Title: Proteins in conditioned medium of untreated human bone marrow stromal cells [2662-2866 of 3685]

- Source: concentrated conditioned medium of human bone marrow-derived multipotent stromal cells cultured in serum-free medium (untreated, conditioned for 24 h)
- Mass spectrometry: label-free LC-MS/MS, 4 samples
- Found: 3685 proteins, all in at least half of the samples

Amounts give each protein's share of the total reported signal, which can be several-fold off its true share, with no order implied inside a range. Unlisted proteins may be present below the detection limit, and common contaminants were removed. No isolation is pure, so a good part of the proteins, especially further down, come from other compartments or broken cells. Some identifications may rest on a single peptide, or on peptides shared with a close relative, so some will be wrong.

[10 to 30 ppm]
- ABCF1	known location: cytoplasm and nucleus
- ABCF2
- ACSS2	known location: cytoplasm and cytosol
- ADGRE5	known location: cell membrane and secreted
- ADPGK	known location: secreted
- AGO1	known location: cytoplasm and p-body
- AIP	known location: cytoplasm
- ALDH1A1	known location: cytoplasm and cytosol
- ANKRD13A	known location: cell membrane and late endosome
- AP3S1	known location: Golgi and cytoplasmic vesicle membrane
- ARFGEF1/ARFGEF2	known location: cytoplasm and perinuclear region
- ARHGAP18	known location: cytoplasm
- ARRB1	known location: cytoplasm and nucleus
- ASCC2	known location: nucleus
- B4GALT3	known location: Golgi
- BABAM2	known location: cytoplasm and nucleus
- BCAT2	known location: mitochondrion
- BPHL	known location: mitochondrion
- BRCC3	known location: nucleus and cytoplasm
- BSDC1
- CCM2	known location: cytoplasm
- CD14	known location: cell membrane and secreted
- CDK4	known location: cytoplasm and nucleus
- CGREF1	known location: secreted
- CHCHD3	known location: mitochondrion and cytoplasm
- CHM	known location: cytoplasm and cytosol
- CHMP2B	known location: cytoplasm and cytosol
- CHMP6	known location: endomembrane system and endosome membrane
- CHST12	known location: Golgi
- CHST15	known location: Golgi
- CHSY3	known location: Golgi
- CLASP1	known location: cytoplasm and cytoskeleton
- CNIH4	known location: membrane and endoplasmic reticulum
- COL22A1	known location: secreted and extracellular space
- COX16	known location: mitochondrion
- CPSF3	known location: nucleus
- CST6	known location: secreted
- DDB2	known location: nucleus and chromosome
- DHPS
- DHRS7	known location: endoplasmic reticulum
- DIAPH1	known location: cell membrane and cell projection
- DIP2B	known location: cell projection and dendrite
- DKC1	known location: nucleus and nucleolus
- DLGAP4	known location: membrane
- DNAJB8/DNAJB6/DNAJB2
- DNAJC5	known location: cytoplasm and cytosol
- DNPH1	known location: cytoplasm and nucleus
- DOCK6/DOCK7	known location: cytoplasm and perinuclear region
- DPCD
- DRG1	known location: nucleus and cytoplasm
- EDC4	known location: cytoplasm and p-body
- EFNB2	known location: cell membrane and cell junction
- EHD3/EHD4	known location: recycling endosome membrane and cell membrane
- EIF2B3	known location: cytoplasm and cytosol
- ELP1	known location: cytoplasm and nucleus
- ENTPD6	known location: Golgi and secreted
- ERBIN	known location: cell junction and hemidesmosome
- ERGIC3	known location: endoplasmic reticulum and Golgi
- FABP4	known location: cytoplasm and nucleus
- FAS	known location: cell membrane and membrane raft
- FGGY
- FHIP2A
- FIS1	known location: mitochondrion and peroxisome
- FMNL2/FMNL3	known location: cytoplasm
- FRRS1	known location: membrane
- FURIN	known location: Golgi and cell membrane
- FXN	known location: mitochondrion and cytoplasm
- GCN1	known location: cytoplasm
- GDF11	known location: secreted
- GLCE	known location: Golgi
- GMDS
- GSTZ1	known location: cytoplasm
- HADHA	known location: mitochondrion
- HCFC1	known location: cytoplasm and nucleus
- HEXIM1	known location: nucleus and cytoplasm
- HIF1AN	known location: nucleus and cytoplasm
- HINT2	known location: mitochondrion
- HM13	known location: endoplasmic reticulum and membrane
- HMG20B/HMG20A	known location: nucleus and chromosome
- HMSD	known location: secreted
- HNMT	known location: cytoplasm
- HOMER3	known location: cytoplasm and postsynaptic density
- IDH3A	known location: mitochondrion
- IFI16	known location: nucleus and cytoplasm
- IKBIP	known location: endoplasmic reticulum
- IKBKG	known location: cytoplasm and nucleus
- IMMT	known location: mitochondrion
- INTS3	known location: nucleus and cytoplasm
- IRF3	known location: cytoplasm and nucleus
- KDELR2	known location: endoplasmic reticulum and Golgi
- LFNG	known location: Golgi
- LGALS8	known location: cytoplasmic vesicle and cytoplasm
- LIMCH1	known location: cytoplasm and cytoskeleton
- LSM12	known location: cytoplasm
- LYPLAL1	known location: cytoplasm and cytosol
- MAD1L1	known location: nucleus and chromosome
- MAN1A2	known location: Golgi
- MAN2C1	known location: cytoplasm
- MCM3	known location: nucleus and chromosome
- MDK	known location: secreted
- METAP2	known location: cytoplasm
- METTL26
- MON2	known location: early endosome membrane
- MPST	known location: cytoplasm and mitochondrion
- MTMR9	known location: cytoplasm and cell projection
- MYH11	known location: melanosome
- NAPG	known location: membrane and Golgi
- NDUFA8	known location: mitochondrion
- NEDD4	known location: cytoplasm and nucleus
- NUP93	known location: nucleus and nuclear pore complex
- OGFR	known location: cytoplasm and nucleus
- OVCA2
- PANK4	known location: cytoplasm
- PARP4	known location: cytoplasm and nucleus
- PCDH10	known location: cell membrane
- PCDH18	known location: cell membrane
- PCDHGA9/PCDHGA11	known location: cell membrane
- PCDHGC5	known location: cell membrane
- PCYT2
- PHAX	known location: nucleus and nucleoplasm
- PHB2	known location: mitochondrion and cytoplasm
- PHLDA1	known location: cytoplasm and cytoplasmic vesicle
- PHLDB1
- PIP5K1C/PIPSL/PIP5K1A	known location: cell membrane and endomembrane system
- PLRG1	known location: nucleus
- POLR2E	known location: nucleus and nucleolus
- PPP4R3A	known location: cytoplasm and cytoskeleton
- PRKCI	known location: cytoplasm and membrane
- PRTFDC1
- PTGR2	known location: cytoplasm
- PTPN23	known location: nucleus and cytoplasm
- PTPRM	known location: cell membrane
- PUM1	known location: cytoplasm and p-body
- RAB11FIP5	known location: cytoplasm and recycling endosome membrane
- RABEPK	known location: cytoplasm and endosome membrane
- RABGAP1	known location: cytoplasm and cytosol
- RAP2C	known location: cytoplasm and recycling endosome membrane
- RBFOX1/RBFOX2	known location: nucleus and cytoplasm
- RBM17	known location: nucleus
- RCC1	known location: nucleus and chromosome
- RHOG	known location: cell membrane
- RILPL1	known location: cytoplasm and cytosol
- RIPOR1	known location: cytoplasm and Golgi
- ROCK1	known location: cytoplasm and cytoskeleton
- RPA3	known location: nucleus
- RPL37A/RPL37AP8	known location: cytoplasm
- RRM1	known location: cytoplasm
- RWDD4
- SAFB2	known location: cytoplasm and nucleus
- SCARF2	known location: membrane
- SEC61A2/SEC61A1	known location: endoplasmic reticulum
- SGCE	known location: cell membrane and sarcolemma
- SLAIN2	known location: cytoplasm and cytoskeleton
- SLC12A2	known location: basolateral cell membrane
- SLC12A4	known location: cell membrane
- SLC16A2	known location: cell membrane and apical cell membrane
- SLC17A5	known location: basolateral cell membrane and cytoplasmic vesicle
- SLC39A14	known location: cell membrane and apical cell membrane
- SLC4A7	known location: basolateral cell membrane and apical cell membrane
- SMARCC2	known location: nucleus
- SNX17	known location: cytoplasm and early endosome
- SNX18	known location: endomembrane system and endosome membrane
- SNX27	known location: early endosome membrane and cytoplasm
- SPART	known location: cytoplasm and midbody
- SPHK1	known location: cytoplasm and nucleus
- SPON1	known location: secreted and extracellular space
- SRP54	known location: nucleus and cytoplasm
- SRPRA	known location: endoplasmic reticulum
- SRSF11	known location: nucleus
- STAMBPL1
- STARD3NL	known location: late endosome membrane
- STARD7	known location: mitochondrion
- SUPT5H	known location: nucleus
- SUPT6H	known location: nucleus
- SVIL	known location: cell membrane and cytoplasm
- TAOK1	known location: cytoplasm
- TAOK3	known location: cytoplasm and cell membrane
- TCEAL5/TCEAL3	known location: nucleus
- TIMM50	known location: mitochondrion and nucleus
- TK1	known location: cytoplasm
- TKFC
- TMEM132A	known location: Golgi and endoplasmic reticulum
- TMEM167A	known location: Golgi
- TMEM192	known location: lysosome and late endosome
- TNPO2	known location: cytoplasm and nucleus
- TNS1	known location: cell surface and cell junction
- TRIM16/TRIM16L	known location: cytoplasm
- TRNT1	known location: mitochondrion and cytoplasm
- TSPAN9	known location: membrane
- TSR2
- TTC38
- TXNDC9	known location: cytoplasm and nucleus
- UBE2B	known location: cell membrane and nucleus
- UBE2D4/UBE2D1
- UBXN7	known location: nucleus
- UQCRH	known location: mitochondrion
- UTP25	known location: nucleus and nucleolus
- VAC14	known location: endosome membrane and microsome membrane
- VMO1	known location: secreted
- WDR18	known location: nucleus and nucleolus
- WDR82	known location: nucleus and chromosome
- XPO7	known location: cytoplasm and nucleus
- XRCC4	known location: nucleus and chromosome
- YIPF4	known location: Golgi
- ZNF727	known location: nucleus